== rps2402, Small ribosomal subunit protein eS24B in Schizosaccharomyces pombe ==

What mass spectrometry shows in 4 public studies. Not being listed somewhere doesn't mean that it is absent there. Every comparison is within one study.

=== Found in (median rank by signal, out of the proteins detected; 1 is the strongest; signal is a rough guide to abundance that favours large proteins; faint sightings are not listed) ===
cultured cells  rank 310 of 2400 (3 studies, 130 to 380)

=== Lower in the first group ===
phosphate-free medium for 4 h vs before starvation — Schizosaccharomyces pombe whole-cell lysates — 1.6×
phosphate-free medium for 8 h vs before starvation — Schizosaccharomyces pombe whole-cell lysates — 2.9×
phosphate-free medium for 12 h vs before starvation — Schizosaccharomyces pombe whole-cell lysates — 3.8×
phosphate-free medium for 24 h vs before starvation — Schizosaccharomyces pombe whole-cell lysates — 5.5×